**Mus musculus Moesin (Msn) (entries 1 to 217 of 653)**

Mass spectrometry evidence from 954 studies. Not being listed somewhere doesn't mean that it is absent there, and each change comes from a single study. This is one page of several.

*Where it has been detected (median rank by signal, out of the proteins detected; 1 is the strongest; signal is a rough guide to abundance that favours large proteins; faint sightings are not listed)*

bone marrow-derived dendritic cells (Mus musculus with Murine coronavirus): no. 4 of 2600 (1 study)
cardiac endothelial cells: no. 5 of 2100 (1 study)
induced regulatory T cells: no. 8 of 3800 (1 study)
liver endothelial cells: no. 9 of 4100 (1 study)
lung: no. 12 of 5000 (22 studies, middle half 8 to 24)
naive CD4+ T cells: no. 10 of 3500 (4 studies, 10 to 12)
mast cells: no. 15 of 6600 (1 study)
liver sinusoidal endothelial cells: no. 15 of 6500 (1 study)
bone marrow monocytes: no. 13 of 4100 (1 study)
glomerular endothelial cells: no. 13 of 4000 (1 study)
CD4+ T cells: no. 17 of 6100 (9 studies, middle half 13 to 66)
preosteoclasts: no. 18 of 5600 (1 study)
B cells: no. 20 of 6000 (3 studies, 14 to 41)
peritoneal mast cells: no. 20 of 4700 (1 study)
lymph node T cells: no. 25 of 7000 (1 study)
T cells: no. 24 of 5100 (4 studies, 8 to 180)
alveolar macrophages: no. 22 of 4000 (1 study)
peritoneal exudate cells: no. 24 of 4700 (1 study)
dorsal root ganglion macrophages: no. 15 of 1900 (1 study)
naive CD8+ T cells: no. 24 of 4700 (2 studies, 9 to 39)
spleen B cells: no. 27 of 5900 (2 studies, 19 to 35)
cultured microglia: no. 30 of 7000 (1 study)
spinal cord macrophages: no. 33 of 8400 (1 study)
blood basophils: no. 23 of 3700 (1 study)
pericytes: no. 27 of 5000 (1 study)
spinal cord neural stem cells: no. 29 of 5400 (1 study)
activated CD4+ T cells: no. 27 of 4600 (2 studies, 18 to 36)
lung tumor: no. 29 of 5000 (2 studies, 4 to 54)
iKras PDAC cells: no. 30 of 5100 (1 study)
tenocytes: no. 34 of 6200 (1 study)
skin fibroblasts: no. 32 of 5400 (1 study)
MPC3 cells: no. 22 of 2500 (1 study)
E0771 cells: no. 34 of 6000 (1 study)
osteoclasts: no. 26 of 3400 (1 study)
bone marrow pro/pre-B cells: no. 30 of 4200 (1 study)
KP-1 cells: no. 28 of 3600 (1 study)
podocytes: no. 35 of 5500 (2 studies, 26 to 44)
LM3 cells: no. 36 of 5800 (1 study)
glomeruli: no. 47 of 9700 (1 study)
spleen T cells: no. 29 of 3300 (1 study)
kidney medullary cells: no. 33 of 4200 (1 study)
Th2 cells: no. 44 of 7200 (2 studies, 25 to 62)
blood myeloid cells: no. 41 of 6000 (1 study)
MH22a cells: no. 42 of 6300 (1 study)
pulmonary artery smooth muscle cells: no. 26 of 2200 (1 study)
spleen: no. 44 of 6100 (13 studies, middle half 18 to 64)
bone marrow-derived dendritic cells: no. 30 of 2900 (2 studies, 5 to 56)
C2C12 cells: no. 40 of 4900 (3 studies, 18 to 66)
lung fibroblasts: no. 48 of 7100 (1 study)
CLU177 cells: no. 37 of 4100 (1 study)
lung neutrophils: no. 38 of 4000 (2 studies, 19 to 56)
kidney glomerulus: no. 57 of 8800 (1 study)
lung tumor-derived cells: no. 26 of 1800 (1 study)
AML cells: no. 47 of 5600 (1 study)
γδT17 cells: no. 49 of 6100 (1 study)
reprogrammed hepatocytes: no. 39 of 3800 (1 study)
kidney abscess (Mus musculus with Staphylococcus aureus): no. 29 of 2100 (1 study)
abscess interface (Mus musculus with Staphylococcus aureus): no. 30 of 2200 (1 study)
mesangial cells: no. 38 of 3500 (1 study)
KPK cells: no. 39 of 3700 (1 study)
activated B cells: no. 58 of 7800 (2 studies, 53 to 63)
glomerulus: no. 43 of 4200 (5 studies, 37 to 280)
GT1-7 cells: no. 41 of 3700 (1 study)
LLC cells: no. 50 of 5500 (1 study)
activated splenocytes: no. 49 of 5000 (1 study)
CD8+ T cells: no. 56 of 6500 (15 studies, middle half 36 to 140)
T-cell blasts: no. 45 of 4100 (1 study)
splenic CD4+ T cells: no. 29 of 1700 (1 study)
epididymal white adipose tissue: no. 49 of 4800 (5 studies, 31 to 360)
bEnd.3 cells: no. 53 of 5300 (2 studies, 17 to 89)
B16 cells: no. 55 of 5600 (1 study)
bone marrow-derived macrophages: no. 44 of 3600 (13 studies, middle half 40 to 52)
alveolar type 2 cells: no. 47 of 3700 (1 study)
cortical astrocytes: no. 50 of 3900 (2 studies, 27 to 72)
bone marrow neutrophils: no. 49 of 3700 (4 studies, 27 to 100)
TtT/GF cells: no. 36 of 2000 (1 study)
splenic marginal zone B cells: no. 58 of 4900 (1 study)
fibroblasts: no. 67 of 6400 (2 studies, 35 to 99)
Hoxb8-FL cells: no. 43 of 2600 (1 study)
marginal zone B cells: no. 59 of 4900 (1 study)
ML-1 cells: no. 72 of 7000 (1 study)
cortical thymic epithelial cells: no. 48 of 2900 (1 study)
spinal cord stem cell cultures: no. 63 of 4900 (1 study)
thymus: no. 80 of 7800 (3 studies, 21 to 100)
bone marrow-derived macrophages (Mus musculus with Mycobacterium avium): no. 42 of 2100 (1 study)
peripheral nerve: no. 51 of 2900 (1 study)
peritoneal macrophages: no. 78 of 6800 (1 study)
sublingual gland: no. 59 of 3900 (1 study)
RAW264.7 cells (Mus musculus with Streptococcus suis): no. 51 of 2800 (1 study)
small cell lung cancer cells: no. 73 of 5700 (1 study)
lung endothelial cells: no. 29 of 900 (1 study)
type II pneumocytes: no. 40 of 1600 (1 study)
immortalized macrophages: no. 60 of 3400 (2 studies, 51 to 68)
microglia: no. 81 of 5600 (10 studies, middle half 56 to 110)
MutuDC cells: no. 87 of 6400 (1 study)
monocytic MDSCs: no. 47 of 1900 (1 study)
thoracic aorta: no. 74 of 4400 (2 studies, 53 to 94)
NIH-3T3 cells: no. 73 of 4300 (9 studies, middle half 52 to 110)
myeloid-derived suppressor cells: no. 21 of 340 (1 study)
IMG microglial cells: no. 100 of 7700 (2 studies, 48 to 150)
NCU10K cells: no. 69 of 3600 (1 study)
natural killer cells: no. 78 of 4600 (2 studies, 25 to 130)
embryonic fibroblasts: no. 82 of 4800 (26 studies, middle half 44 to 160)
immortalized bone marrow-derived macrophages: no. 79 of 4400 (5 studies, 46 to 200)
nucleus pulposus: no. 78 of 4300 (1 study)
Th17 cells: no. 84 of 4600 (2 studies, 21 to 150)
mammary tumor cells: no. 65 of 2700 (1 study)
gonadal adipose tissue: no. 100 of 6400 (1 study)
pre-B cells: no. 70 of 3000 (2 studies, 50 to 91)
cytotoxic T cells: no. 100 of 6600 (5 studies, 53 to 140)
lineage-negative bone marrow cells: no. 82 of 4000 (1 study)
Hoxb8-derived macrophages: no. 95 of 5100 (2 studies, 80 to 110)
mIMCD-3 cells: no. 96 of 5100 (2 studies, 79 to 110)
blood progenitor cells: no. 120 of 8300 (1 study)
calvarial osteoblasts: no. 95 of 4800 (1 study)
brain endothelial cells: no. 76 of 3100 (7 studies, 18 to 190)
Hoxb8-derived neutrophils: no. 87 of 3900 (1 study)
diaphragm: no. 110 of 6100 (1 study)
Ba/F3 cells: no. 100 of 4900 (3 studies, 47 to 170)
bone marrow inflammatory monocytes: no. 120 of 6700 (1 study)
J774A.1 cells: no. 84 of 3200 (2 studies, 80 to 87)
RAW264.7 cells: no. 94 of 3800 (6 studies, 22 to 150)
superior mesenteric artery: no. 76 of 2400 (1 study)
splenic red pulp macrophages: no. 120 of 6400 (1 study)
kidney cortex: no. 66 of 1800 (1 study)
tendon: no. 75 of 2300 (3 studies, 62 to 290)
hepatocellular carcinoma tumor: no. 52 of 1100 (1 study)
cortical cultures (Mus musculus with Human alphaherpesvirus 1): no. 100 of 4100 (1 study)
preMegE bone marrow progenitors: no. 110 of 4200 (1 study)
hippocampal graft (Homo sapiens with Mus musculus): no. 140 of 7600 (1 study)
cortical projection neurons: no. 62 of 1400 (1 study)
MC3T3 cells: no. 36 of 480 (1 study)
BV-2 cells: no. 130 of 6000 (5 studies, 44 to 310)
aorta: no. 88 of 2800 (6 studies, 41 to 160)
lymph node fibroblastic reticular cells: no. 89 of 2800 (1 study)
activated T cells: no. 81 of 2300 (1 study)
periodontal ligament: no. 38 of 500 (1 study)
cortico-hippocampal neurons: no. 100 of 3800 (1 study)
hippocampal slice culture: no. 72 of 1800 (1 study)
aortic arch: no. 71 of 1700 (3 studies, 20 to 81)
large intestine: no. 150 of 7300 (1 study)
somites: no. 150 of 7500 (1 study)
stomach: no. 160 of 7700 (3 studies, 90 to 580)
muscle satellite cells: no. 93 of 2700 (1 study)
gonadal white adipocytes: no. 160 of 7600 (1 study)
cortical GFP-negative cells: no. 110 of 3900 (2 studies, 110 to 120)
skin: no. 92 of 2600 (4 studies, 75 to 480)
C2C12 myoblasts: no. 76 of 1700 (1 study)
macrophages: no. 140 of 5500 (2 studies, 81 to 190)
colon (Mus musculus with Citrobacter rodentium): no. 130 of 4700 (1 study)
kidney (Mus musculus with Mouse kidney parvovirus): no. 87 of 2100 (1 study)
subcutaneous white adipose tissue: no. 150 of 6100 (3 studies, 110 to 320)
anterior presomitic mesoderm: no. 170 of 7500 (1 study)
AML12 cells: no. 120 of 3900 (2 studies, 73 to 170)
kidney: no. 130 of 4600 (29 studies, middle half 90 to 280)
skeletal muscle endothelial cells: no. 56 of 810 (1 study)
ovary: no. 160 of 6900 (2 studies, 85 to 240)
cerebral microvessels: no. 95 of 2300 (1 study)
pelvis: no. 160 of 6100 (1 study)
forearm bone: no. 160 of 6400 (1 study)
submandibular gland: no. 120 of 3900 (1 study)
J774A.1 macrophages: no. 20 of 98 (1 study)
PMJ2-R cells: no. 39 of 370 (1 study)
posterior presomitic mesoderm: no. 180 of 7400 (1 study)
primary myoblasts: no. 150 of 5000 (2 studies, 88 to 200)
Pfa1 cells: no. 140 of 4100 (1 study)
right atrium: no. 160 of 5500 (2 studies, 140 to 180)
back skin: no. 130 of 3600 (1 study)
synovial fluid: no. 98 of 2000 (1 study)
BMA3.1A7 cells: no. 170 of 5500 (1 study)
colon: no. 130 of 3400 (11 studies, middle half 120 to 370)
RIL-175 cells: no. 100 of 1900 (1 study)
neuroblastoma tumor: no. 210 of 8200 (2 studies, 110 to 310)
sciatic nerve: no. 160 of 4500 (5 studies, 48 to 250)
muscle stem cells: no. 180 of 5900 (2 studies, 140 to 210)
left atrium: no. 170 of 5300 (2 studies, 160 to 180)
trachea: no. 84 of 1300 (1 study)
aortic root: no. 120 of 2400 (1 study)
calvaria: no. 160 of 4600 (1 study)
heart endothelial cells: no. 69 of 820 (1 study)
preCFU-E bone marrow progenitors: no. 160 of 4400 (1 study)
J774A.1 cells (Mus musculus with Mycobacterium smegmatis): no. 52 of 430 (1 study)
hematopoietic stem cells: no. 100 of 1500 (3 studies, 31 to 190)
N9 microglia: no. 210 of 6300 (1 study)
bone marrow: no. 140 of 2600 (5 studies, 56 to 200)
Pfa1 embryonic fibroblasts: no. 120 of 1900 (1 study)
liver-recruited macrophages: no. 180 of 4600 (1 study)
neural stem cells: no. 160 of 3600 (4 studies, 37 to 540)
suprachiasmatic nucleus: no. 110 of 1500 (1 study)
visceral adipose tissue: no. 230 of 6300 (2 studies, 100 to 350)
MEF cells: no. 200 of 5100 (1 study)
lung adenocarcinoma cells: no. 210 of 5500 (1 study)
dorsal root ganglion: no. 260 of 7900 (3 studies, 160 to 290)
renal proximal tubule cells: no. 130 of 2000 (1 study)
middle cerebral artery: no. 95 of 1100 (1 study)
Hoxb8 progenitor cells: no. 200 of 4800 (1 study)
leukemia stem cells: no. 230 of 6100 (2 studies, 180 to 280)
midbrain: no. 220 of 5100 (1 study)
cancer-associated fibroblasts: no. 240 of 5500 (1 study)
hematopoietic progenitor cells: no. 260 of 6600 (1 study)
granulosa cells: no. 180 of 3200 (1 study)
embryonic heart ventricle: no. 71 of 500 (1 study)
fetal liver HSPCs: no. 200 of 3800 (1 study)
C2C12 myotubes: no. 200 of 3700 (4 studies, 61 to 510)
cardiac outflow tract: no. 260 of 6200 (1 study)
forepaw: no. 190 of 3500 (1 study)
subcutaneous adipose tissue: no. 260 of 6200 (2 studies, 160 to 360)
ear dermis: no. 150 of 2000 (1 study)
Y1 cells: no. 200 of 3400 (1 study)
B16-F10 cells: no. 290 of 7400 (1 study)
cecum: no. 230 of 4200 (1 study)
embryo: no. 270 of 5700 (1 study)
cochlea: no. 130 of 1300 (1 study)
tail tendon: no. 170 of 2300 (1 study)
spermatogonia: no. 280 of 5900 (2 studies, 150 to 400)
small mesenteric artery: no. 120 of 1100 (1 study)
hepatoma cells: no. 350 of 8600 (1 study)